**Sus scrofa LOC100152327 (immunoglobulin lambda-like polypeptide 5 precursor) [NP_001230248.1]**

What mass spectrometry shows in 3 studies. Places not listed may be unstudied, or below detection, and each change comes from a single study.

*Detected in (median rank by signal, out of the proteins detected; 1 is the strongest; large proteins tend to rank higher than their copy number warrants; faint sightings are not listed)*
lung upper lobe: rank 10 of 2900 (1 study)
lung lower lobe: rank 14 of 3200 (1 study)
lung: rank 40 of 2400 (1 study)
heart left ventricle: rank 96 of 1300 (1 study)
airway leukocytes: rank 730 of 2400 (1 study)